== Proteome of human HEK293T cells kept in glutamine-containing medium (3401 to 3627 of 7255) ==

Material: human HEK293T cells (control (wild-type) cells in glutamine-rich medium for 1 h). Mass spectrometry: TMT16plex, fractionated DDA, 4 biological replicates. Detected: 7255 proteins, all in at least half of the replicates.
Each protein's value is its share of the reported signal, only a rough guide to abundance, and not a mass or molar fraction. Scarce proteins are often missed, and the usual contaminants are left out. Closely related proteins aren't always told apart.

TAF6-like RNA polymerase II p300/CBP-associated factor-associated factor 65 kDa subunit 6L (TAF6L) [Q9Y6J9]: 45 ppm; Aurora kinase B (AURKB) [Q96GD4]: 45 ppm; Choline-phosphate cytidylyltransferase A (PCYT1A) [P49585]: 45 ppm; Zinc finger C3H1 domain-containing protein (ZFC3H1) [O60293]: 45 ppm; GRIP and coiled-coil domain-containing protein 1 (GCC1) [Q96CN9]: 45 ppm; Intraflagellar transport protein 74 homolog (IFT74) [Q96LB3]: 45 ppm; Transcription elongation factor A protein-like 4 (TCEAL4) [Q96EI5]: 45 ppm; Ribonuclease P protein subunit p38 (RPP38) [P78345]: 45 ppm; MORC family CW-type zinc finger protein 3 (MORC3) [Q14149]: 44 ppm; Transcriptional regulator protein Pur-beta (PURB) [Q96QR8]: 44 ppm; Vesicle transport through interaction with t-SNAREs homolog 1B (VTI1B) [Q9UEU0]: 44 ppm; DnaJ homolog subfamily B member 14 (DNAJB14) [Q8TBM8]: 44 ppm; Replication protein A 14 kDa subunit (RPA3) [P35244]: 44 ppm; Sarcolemmal membrane-associated protein (SLMAP) [Q14BN4]: 44 ppm; Mediator of RNA polymerase II transcription subunit 8 (MED8) [Q96G25]: 44 ppm; Histone-lysine N-methyltransferase EHMT2 (EHMT2) [Q96KQ7]: 44 ppm; Mothers against decapentaplegic homolog 2 (SMAD2) [Q15796]: 44 ppm; NEDD4-binding protein 1 (N4BP1) [O75113]: 44 ppm; Dolichyl-diphosphooligosaccharide--protein glycosyltransferase subunit MAGT1 (MAGT1) [Q9H0U3]: 44 ppm; 5-taurinomethyluridine-[tRNA] synthase subunit GTPB3, mitochondrial (GTPBP3) [Q969Y2]: 44 ppm; Stromal membrane-associated protein 2 (SMAP2) [Q8WU79]: 44 ppm; Mitogen-activated protein kinase 9 (MAPK9) [P45984]: 44 ppm.
Protein canopy homolog 3 (CNPY3) [Q9BT09]: 44 ppm; Dual specificity mitogen-activated protein kinase kinase 4 (MAP2K4) [P45985]: 44 ppm; Inositol-tetrakisphosphate 1-kinase (ITPK1) [Q13572]: 44 ppm; Bifunctional UDP-N-acetylglucosamine 2-epimerase/N-acetylmannosamine kinase (GNE) [Q9Y223]: 44 ppm; Origin recognition complex subunit 4 (ORC4) [O43929]: 44 ppm; Ran-binding protein 10 (RANBP10) [Q6VN20]: 44 ppm; RNA polymerase-associated protein LEO1 (LEO1) [Q8WVC0]: 44 ppm; Striatin-3 (STRN3) [Q13033]: 44 ppm; Zinc finger protein 330 (ZNF330) [Q9Y3S2]: 44 ppm; Inositol hexakisphosphate and diphosphoinositol-pentakisphosphate kinase 2 (PPIP5K2) [O43314]: 44 ppm; CDK-activating kinase assembly factor MAT1 (MNAT1) [P51948]: 44 ppm; Cyclin-K (CCNK) [O75909]: 44 ppm; 5'-nucleotidase domain-containing protein 2 (NT5DC2) [Q9H857]: 44 ppm; Cyclin-dependent kinase 4 inhibitor C (CDKN2C) [P42773]: 44 ppm; Striatin-interacting protein 1 (STRIP1) [Q5VSL9]: 44 ppm; Liprin-beta-1 (PPFIBP1) [Q86W92]: 44 ppm; RAC-beta serine/threonine-protein kinase (AKT2) [P31751]: 44 ppm; Heat shock factor protein 1 (HSF1) [Q00613]: 43 ppm; PAX-interacting protein 1 (PAXIP1) [Q6ZW49]: 43 ppm; Protein ZNRD2 (ZNRD2) [O60232]: 43 ppm; DnaJ homolog subfamily C member 1 (DNAJC1) [Q96KC8]: 43 ppm; WD repeat-containing protein 89 (WDR89) [Q96FK6]: 43 ppm.
TELO2-interacting protein 2 (TTI2) [Q6NXR4]: 43 ppm; Histone-lysine N-methyltransferase NSD3 (NSD3) [Q9BZ95]: 43 ppm; mRNA export factor GLE1 (GLE1) [Q53GS7]: 43 ppm; Syntaxin-12 (STX12) [Q86Y82]: 43 ppm; FAS-associated death domain protein (FADD) [Q13158]: 43 ppm; BTB/POZ domain-containing protein KCTD3 (KCTD3) [Q9Y597]: 43 ppm; Beta-galactosidase (GLB1) [P16278]: 43 ppm; Zinc finger protein 346 (ZNF346) [Q9UL40]: 43 ppm; Guanine nucleotide-binding protein G(i) subunit alpha-3 (GNAI3) [P08754]: 43 ppm; Holocytochrome c-type synthase (HCCS) [P53701]: 43 ppm; Secretory carrier-associated membrane protein 1 (SCAMP1) [O15126]: 43 ppm; Argininosuccinate synthase (ASS1) [P00966]: 43 ppm; Glutaredoxin-related protein 5, mitochondrial (GLRX5) [Q86SX6]: 43 ppm; Inner nuclear membrane protein Man1 (LEMD3) [Q9Y2U8]: 43 ppm; Gamma-enolase (ENO2) [P09104]: 43 ppm; c-Myc-binding protein (MYCBP) [Q99417]: 43 ppm; Pleckstrin homology domain-containing family A member 7 (PLEKHA7) [Q6IQ23]: 43 ppm; Multidrug resistance-associated protein 1 (ABCC1) [P33527]: 43 ppm; Peroxisomal bifunctional enzyme (EHHADH) [Q08426]: 43 ppm; Disabled homolog 2-interacting protein (DAB2IP) [Q5VWQ8]: 43 ppm; Serine hydrolase BPHL (BPHL) [Q86WA6]: 43 ppm; Ras-related protein Rab-34 (RAB34) [Q9BZG1]: 43 ppm.
Serum response factor-binding protein 1 (SRFBP1) [Q8NEF9]: 43 ppm; Histone acetyltransferase KAT6A (KAT6A) [Q92794]: 43 ppm; Transcriptional adapter 3 (TADA3) [O75528]: 43 ppm; Maleylacetoacetate isomerase (GSTZ1) [O43708]: 43 ppm; Integrator complex subunit 4 (INTS4) [Q96HW7]: 43 ppm; Phosphatidylinositol 3-kinase regulatory subunit alpha (PIK3R1) [P27986]: 43 ppm; Protein Shroom2 (SHROOM2) [Q13796]: 43 ppm; Zinc finger CCHC domain-containing protein 3 (ZCCHC3) [Q9NUD5]: 43 ppm; Nectin-2 (NECTIN2) [Q92692]: 42 ppm; rRNA-processing protein UTP23 homolog (UTP23) [Q9BRU9]: 42 ppm; PITH domain-containing protein 1 (PITHD1) [Q9GZP4]: 42 ppm; EKC/KEOPS complex subunit TPRKB (TPRKB) [Q9Y3C4]: 42 ppm; Splicing regulatory glutamine/lysine-rich protein 1 (SREK1) [Q8WXA9]: 42 ppm; Trafficking protein particle complex subunit 4 (TRAPPC4) [Q9Y296]: 42 ppm; NADH dehydrogenase [ubiquinone] 1 beta subcomplex subunit 4 (NDUFB4) [O95168]: 42 ppm; GPI-anchor transamidase component PIGU (PIGU) [Q9H490]: 42 ppm; Transmembrane emp24 domain-containing protein 7 (TMED7) [Q9Y3B3]: 42 ppm; Sorting nexin-17 (SNX17) [Q15036]: 42 ppm; Plasma alpha-L-fucosidase (FUCA2) [Q9BTY2]: 42 ppm; Syntaxin-3 (STX3) [Q13277]: 42 ppm; Death domain-associated protein 6 (DAXX) [Q9UER7]: 42 ppm; Rho GTPase-activating protein 5 (ARHGAP5) [Q13017]: 42 ppm.
Kinesin heavy chain isoform 5C (KIF5C) [O60282]: 42 ppm; WD repeat domain phosphoinositide-interacting protein 3 (WDR45B) [Q5MNZ6]: 42 ppm; Ubiquitin-conjugating enzyme E2 A (UBE2A) [P49459]: 42 ppm; Integrator complex subunit 11 (INTS11) [Q5TA45]: 42 ppm; 2-oxoisovalerate dehydrogenase subunit beta, mitochondrial (BCKDHB) [P21953]: 42 ppm; Synaptosomal-associated protein 47 (SNAP47) [Q5SQN1]: 42 ppm; Nuclear inhibitor of protein phosphatase 1 (PPP1R8) [Q12972]: 42 ppm; Cyclin-dependent kinase 13 (CDK13) [Q14004]: 42 ppm; Maspardin (SPG21) [Q9NZD8]: 42 ppm; Unconventional prefoldin RPB5 interactor 1 (URI1) [O94763]: 42 ppm; Histone-lysine N-methyltransferase 2A (KMT2A) [Q03164]: 42 ppm; Adrenodoxin, mitochondrial (FDX1) [P10109]: 42 ppm; Disintegrin and metalloproteinase domain-containing protein 10 (ADAM10) [O14672]: 42 ppm; 6-phosphofructo-2-kinase/fructose-2,6-bisphosphatase 2 (PFKFB2) [O60825]: 42 ppm; Mitofusin-1 (MFN1) [Q8IWA4]: 42 ppm; Kinetochore protein Spc25 (SPC25) [Q9HBM1]: 42 ppm; Chronophin (PDXP) [Q96GD0]: 42 ppm; Serine/threonine-protein kinase Nek1 (NEK1) [Q96PY6]: 42 ppm; DNA-binding protein REPIN1 (REPIN1) [Q9BWE0]: 42 ppm; NADH dehydrogenase [ubiquinone] 1 alpha subcomplex subunit 12 (NDUFA12) [Q9UI09]: 41 ppm; Serine/threonine-protein kinase Chk1 (CHEK1) [O14757]: 41 ppm; Ubiquitin-related modifier 1 (URM1) [Q9BTM9]: 41 ppm.
DDB1- and CUL4-associated factor 7 (DCAF7) [P61962]: 41 ppm; Ral GTPase-activating protein subunit beta (RALGAPB) [Q86X10]: 41 ppm; Serine/threonine-protein kinase BRSK2 (BRSK2) [Q8IWQ3]: 41 ppm; E3 SUMO-protein ligase PIAS4 (PIAS4) [Q8N2W9]: 41 ppm; Large ribosomal subunit protein bL35m (MRPL35) [Q9NZE8]: 41 ppm; Transport and Golgi organization protein 6 homolog (TANGO6) [Q9C0B7]: 41 ppm; Protein MIS12 homolog (MIS12) [Q9H081]: 41 ppm; Lysosomal Pro-X carboxypeptidase (PRCP) [P42785]: 41 ppm; CD320 antigen (CD320) [Q9NPF0]: 41 ppm; Cell division control protein 42 homolog (CDC42) [P60953]: 41 ppm; Interferon-induced helicase C domain-containing protein 1 (IFIH1) [Q9BYX4]: 41 ppm; Chromatin modification-related protein MEAF6 (MEAF6) [Q9HAF1]: 41 ppm; Aurora kinase A (AURKA) [O14965]: 41 ppm; Asparaginyl-tRNA synthetase (NARS2) [Q96I59]: 41 ppm; AP2-associated protein kinase 1 (AAK1) [Q2M2I8]: 41 ppm; Lipolysis-stimulated lipoprotein receptor (LSR) [Q86X29]: 41 ppm; Ubiquitin-like protein 7 (UBL7) [Q96S82]: 41 ppm; Ribonuclease T2 (RNASET2) [O00584]: 41 ppm; Nuclear envelope pore membrane protein POM 121C (POM121C) [A8CG34]: 41 ppm; HEAT repeat-containing protein 6 (HEATR6) [Q6AI08]: 41 ppm; Ribonuclease P protein subunit p25-like protein (RPP25L) [Q8N5L8]: 41 ppm; Actin-related protein 2/3 complex subunit 5-like protein (ARPC5L) [Q9BPX5]: 41 ppm.
YTH domain-containing family protein 1 (YTHDF1) [Q9BYJ9]: 41 ppm; SLAIN motif-containing protein 2 (SLAIN2) [Q9P270]: 41 ppm; ATP synthase mitochondrial F1 complex assembly factor 2 (ATPAF2) [Q8N5M1]: 41 ppm; Mitochondrial chaperone BCS1 (BCS1L) [Q9Y276]: 41 ppm; tRNA (guanine-N(7)-)-methyltransferase (METTL1) [Q9UBP6]: 41 ppm; Zinc finger protein 503 (ZNF503) [Q96F45]: 41 ppm; Uncharacterized protein C15orf39 (C15orf39) [Q6ZRI6]: 41 ppm; Phosphoserine phosphatase (PSPH) [P78330]: 41 ppm; Sperm-associated antigen 7 (SPAG7) [O75391]: 41 ppm; Centrosomal protein 43 (CEP43) [O95684]: 41 ppm; Ribosome quality control complex subunit TCF25 (TCF25) [Q9BQ70]: 41 ppm; Centrin-2 (CETN2) [P41208]: 40 ppm; Dynamin-1 (DNM1) [Q05193]: 40 ppm; Tropomodulin-1 (TMOD1) [P28289]: 40 ppm; Arginine/serine-rich coiled-coil protein 2 (RSRC2) [Q7L4I2]: 40 ppm; Cyclin-dependent kinase 6 (CDK6) [Q00534]: 40 ppm; Podocalyxin (PODXL) [O00592]: 40 ppm; Ubiquitin-conjugating enzyme E2 C (UBE2C) [O00762]: 40 ppm; Pyruvate carboxylase, mitochondrial (PC) [P11498]: 40 ppm; Translational activator of cytochrome c oxidase 1 (TACO1) [Q9BSH4]: 40 ppm; Complement decay-accelerating factor (CD55) [P08174]: 40 ppm; Integrator complex assembly factor WDR73 (WDR73) [Q6P4I2]: 40 ppm.
WD repeat-containing protein 26 (WDR26) [Q9H7D7]: 40 ppm; Pseudouridylate synthase RPUSD2 (RPUSD2) [Q8IZ73]: 40 ppm; Beta-adrenergic receptor kinase 1 (GRK2) [P25098]: 40 ppm; GPI-anchor transamidase component PIGT (PIGT) [Q969N2]: 40 ppm; Membrane-associated tyrosine- and threonine-specific cdc2-inhibitory kinase (PKMYT1) [Q99640]: 40 ppm; Coiled-coil domain-containing protein 50 (CCDC50) [Q8IVM0]: 40 ppm; Retinol dehydrogenase 11 (RDH11) [Q8TC12]: 40 ppm; Zinc finger CCCH domain-containing protein 7B (ZC3H7B) [Q9UGR2]: 40 ppm; Protein PAXX (PAXX) [Q9BUH6]: 40 ppm; Centrosomal protein of 97 kDa (CEP97) [Q8IW35]: 40 ppm; Arpin (ARPIN) [Q7Z6K5]: 40 ppm; Ubiquitin carboxyl-terminal hydrolase 28 (USP28) [Q96RU2]: 40 ppm; WD repeat domain phosphoinositide-interacting protein 2 (WIPI2) [Q9Y4P8]: 40 ppm; DNA-directed RNA polymerases I, II, and III subunit RPABC5 (POLR2L) [P62875]: 40 ppm; Paladin (PALD1) [Q9ULE6]: 40 ppm; ATPase WRNIP1 (WRNIP1) [Q96S55]: 40 ppm; Trafficking protein particle complex subunit 11 (TRAPPC11) [Q7Z392]: 40 ppm; Histone chaperone ASF1B (ASF1B) [Q9NVP2]: 40 ppm; Breakpoint cluster region protein (BCR) [P11274]: 40 ppm; Putative hydrolase DDAH2 (DDAH2) [O95865]: 40 ppm; NTF2-related export protein 1 (NXT1) [Q9UKK6]: 40 ppm; Mitochondrial ribonuclease P catalytic subunit (PRORP) [O15091]: 40 ppm.
U6 snRNA-associated Sm-like protein LSm8 (LSM8) [O95777]: 40 ppm; Autophagy-related protein 16-1 (ATG16L1) [Q676U5]: 39 ppm; G2 and S phase-expressed protein 1 (GTSE1) [Q9NYZ3]: 39 ppm; SLIT-ROBO Rho GTPase-activating protein 2 (SRGAP2) [O75044]: 39 ppm; Phosphatidylinositol-3-phosphate phosphatase MTMR1 (MTMR1) [Q13613]: 39 ppm; Alpha-ketoglutarate dehydrogenase component 4 (KGD4) [P82909]: 39 ppm; MAGUK p55 subfamily member 7 (MPP7) [Q5T2T1]: 39 ppm; CCR4-NOT transcription complex subunit 4 (CNOT4) [O95628]: 39 ppm; Lipid scramblase CLPTM1L (CLPTM1L) [Q96KA5]: 39 ppm; Ribosomal protein S6 kinase beta-1 (RPS6KB1) [P23443]: 39 ppm; Golgi integral membrane protein 4 (GOLIM4) [O00461]: 39 ppm; BRI3-binding protein (BRI3BP) [Q8WY22]: 39 ppm; Leukocyte elastase inhibitor (SERPINB1) [P30740]: 39 ppm; Vitamin K-dependent gamma-carboxylase (GGCX) [P38435]: 39 ppm; Serine/threonine-protein kinase TAO2 (TAOK2) [Q9UL54]: 39 ppm; Apoptosis-stimulating of p53 protein 2 (TP53BP2) [Q13625]: 39 ppm; Large ribosomal subunit protein mL51 (MRPL51) [Q4U2R6]: 39 ppm; SH3 domain-binding glutamic acid-rich-like protein 3 (SH3BGRL3) [Q9H299]: 39 ppm; N-acetyltaurine hydrolase (PTER) [Q96BW5]: 39 ppm; Ubiquitin-conjugating enzyme E2 E1 (UBE2E1) [P51965]: 39 ppm; Ubiquitin-like protein 4A (UBL4A) [P11441]: 39 ppm; tRNA (guanine(6)-N(2))-methyltransferase THUMP3 (THUMPD3) [Q9BV44]: 39 ppm.
Protein MEMO1 (MEMO1) [Q9Y316]: 39 ppm; Riboflavin kinase (RFK) [Q969G6]: 39 ppm; Coiled-coil domain-containing protein 97 (CCDC97) [Q96F63]: 39 ppm; Calponin-2 (CNN2) [Q99439]: 39 ppm; Calcium/calmodulin-dependent protein kinase type 1 (CAMK1) [Q14012]: 39 ppm; Ubiquilin-2 (UBQLN2) [Q9UHD9]: 39 ppm; SUN domain-containing protein 2 (SUN2) [Q9UH99]: 39 ppm; THO complex subunit 6 (THOC6) [Q86W42]: 39 ppm; Metaxin-3 (MTX3) [Q5HYI7]: 39 ppm; NAD(+) hydrolase SARM1 (SARM1) [Q6SZW1]: 39 ppm; Fanconi anemia group J protein (BRIP1) [Q9BX63]: 39 ppm; Queuosine-tRNA galactosyltransferase (B3GNTL1) [Q67FW5]: 39 ppm; F-box only protein 7 (FBXO7) [Q9Y3I1]: 39 ppm; Box C/D snoRNA protein 1 (ZNHIT6) [Q9NWK9]: 39 ppm; Protein XRP2 (RP2) [O75695]: 39 ppm; 52 kDa repressor of the inhibitor of the protein kinase (THAP12) [O43422]: 39 ppm; Chromatin target of PRMT1 protein (CHTOP) [Q9Y3Y2]: 39 ppm; Tuberin (TSC2) [P49815]: 39 ppm; Histone acetyltransferase KAT2A (KAT2A) [Q92830]: 39 ppm; Ubiquilin-4 (UBQLN4) [Q9NRR5]: 39 ppm; Syndetin (VPS50) [Q96JG6]: 39 ppm; Guanylate kinase (GUK1) [Q16774]: 39 ppm.
tRNA (guanine(37)-N(1))-methyltransferase (TRMT5) [Q32P41]: 39 ppm; Vesicle transport protein SEC20 (BNIP1) [Q12981]: 39 ppm; Protein misato homolog 1 (MSTO1) [Q9BUK6]: 39 ppm; H(+)/Cl(-) exchange transporter 7 (CLCN7) [P51798]: 38 ppm; Sodium/potassium-transporting ATPase subunit beta-1 (ATP1B1) [P05026]: 38 ppm; Serine hydrolase RBBP9 (RBBP9) [O75884]: 38 ppm; Adenylyl cyclase-associated protein 2 (CAP2) [P40123]: 38 ppm.